VIT_04s0023g00780, Membrane-associated 30 kDa protein, chloroplastic in Vitis vinifera

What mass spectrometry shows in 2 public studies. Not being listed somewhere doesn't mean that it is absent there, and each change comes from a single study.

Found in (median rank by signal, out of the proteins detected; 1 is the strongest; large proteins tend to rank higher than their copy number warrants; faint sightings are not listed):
- leaf petiole — #390 of 3900 (1 study)
- leaf petiole (Vitis vinifera with Grapevine red blotch virus) — #510 of 4000 (1 study)
- berry mesocarp — #740 of 1400 (1 study)
- leaf — #1400 of 2900 (1 study)
- leaf (Vitis vinifera with Grapevine red blotch virus) — #1600 of 3000 (1 study)

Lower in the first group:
- post-veraison vs pre-veraison — berry mesocarp of Niagara Rosada grapevine — 4.1x (n=3)
- post-veraison vs veraison — berry mesocarp of Niagara Rosada grapevine — 2.4x (n=3)